LOC100818263 (KOW domain-containing protein), Glycine max

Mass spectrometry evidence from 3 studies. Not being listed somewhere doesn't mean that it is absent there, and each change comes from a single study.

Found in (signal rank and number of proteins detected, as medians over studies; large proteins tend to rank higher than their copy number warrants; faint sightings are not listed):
- radicle | no. 250 of 3100 (1 study)
- root | no. 480 of 5500 (1 study)
- tofu | no. 300 of 1300 (1 study)
- tempeh (microbial community with Glycine max) | no. 270 of 1100 (1 study)